## PP_2381 (Conserved domain protein), Pseudomonas putida

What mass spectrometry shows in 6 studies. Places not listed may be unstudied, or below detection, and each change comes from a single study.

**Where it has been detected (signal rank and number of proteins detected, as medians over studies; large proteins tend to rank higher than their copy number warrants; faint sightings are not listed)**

* cultured cells; no. 1100 of 2100 (5 studies, 510 to 1800)

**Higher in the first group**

* Pseudomonas putida KT2440 wild-type cells carrying plasmid pTE518 | 0.5 g/L isoprenol vs glucose | 2.9× (n=2)
* Pseudomonas putida KT2440 wild-type cells carrying plasmid pTE518 | 1 g/L isoprenol vs glucose | 2.4× (n=2)
* Pseudomonas putida KT2440 engineered strain 2595 | 24 h vs 8 h in deepwell plates | 3.5× (n=3)
* Pseudomonas putida KT2440 engineered strain 2595 | 48 h vs 8 h in deepwell plates | 4.7× (n=3); this study has 2 more such comparisons

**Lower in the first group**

* engineered Pseudomonas putida KT2440 strain grown in M9 minimal medium | L-malate added to D-alanine vs D-alanine alone | quantified only in alanine (n=3)
* Pseudomonas putida KT2440 strain HGL0640 cultured in M9 glucose medium | isoprenol vs no isoprenol | quantified only in 0640 no isoprenol (n=3)